**asnS Asparagine--tRNA ligase in Bacteroides thetaiotaomicron**

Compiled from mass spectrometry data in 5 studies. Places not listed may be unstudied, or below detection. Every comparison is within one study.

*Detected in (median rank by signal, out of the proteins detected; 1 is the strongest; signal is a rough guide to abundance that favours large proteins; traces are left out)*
cultured cells (Bacteroides thetaiotaomicron with Agathobacter rectalis); rank 170 of 2000 (1 study)
cultured cells; rank 240 of 1900 (4 studies, 180 to 380)

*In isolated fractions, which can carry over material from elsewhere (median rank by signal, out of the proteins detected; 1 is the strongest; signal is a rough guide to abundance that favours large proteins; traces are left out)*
cultured cells, membranes; rank 940 of 3200 (1 study)